**DAAM1 (Disheveled-associated activator of morphogenesis 2) in Gallus gallus [A0A1L1RZM2]**

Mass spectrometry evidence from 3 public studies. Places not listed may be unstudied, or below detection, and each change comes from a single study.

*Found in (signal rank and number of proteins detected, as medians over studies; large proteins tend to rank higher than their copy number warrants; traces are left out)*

brain [rank 1200 of 6300 (1 study)]

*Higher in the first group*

chondrogenic micromass cultures from chicken embryonic limb bud chondroprogenitor cells | day 6 vs day 1 of chondrogenic culture | 2.1× (n=3)

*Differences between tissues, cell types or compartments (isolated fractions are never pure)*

Gallus gallus embryo cells | migrasomes (collagen) vs cell body | 2× higher (n=3)